Title: Fumarate hydratase class II (fumC) in Bacillus subtilis

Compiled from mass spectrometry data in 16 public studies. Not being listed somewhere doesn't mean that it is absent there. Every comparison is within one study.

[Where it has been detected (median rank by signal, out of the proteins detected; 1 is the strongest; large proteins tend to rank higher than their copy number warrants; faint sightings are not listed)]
- pellicle biofilm	#98 of 2500 (1 study)
- cultured cells	#140 of 1600 (9 studies, middle half 120 to 160)
- spores and germinating cells	#180 of 1500 (1 study)
- spores	#190 of 1500 (2 studies, 140 to 230)

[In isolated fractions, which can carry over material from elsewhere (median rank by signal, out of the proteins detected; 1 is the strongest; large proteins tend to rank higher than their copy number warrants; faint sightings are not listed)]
- cultured cells, culture medium	#63 of 1300 (1 study)
- cultured cells, soluble fraction	#100 of 1700 (1 study)
- cultured cells, cytosol	#150 of 930 (2 studies, 100 to 190)

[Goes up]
- 3% ethanol (60 min) vs untreated [Bacillus subtilis PY79 wild-type cells]: 3× (n=3)
- 3% ethanol (60 min) vs untreated, in stressosome deletion strain [Bacillus subtilis PY79 cells with clean deletion of rsbRA-rsbS and all other stressosome components]: 2.3× (n=3)
- 3% ethanol (60 min) vs untreated, in rsbRA/rsbS stop-codon strain [Bacillus subtilis PY79 cells with stop codons in rsbRA and rsbS and deletion of other stressosome components]: 1.7× (n=3)
- transition phase vs late exponential phase, wild type [Bacillus subtilis 168 cells grown in LB]: 1.5× (n=4)
- transition phase vs late exponential phase, ymcA deletion [Bacillus subtilis 168 cells grown in LB]: 1.8× (n=4)

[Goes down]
- ymcA deletion vs wild type, late exponential phase [Bacillus subtilis 168 cells grown in LB]: 1.5× (n=4)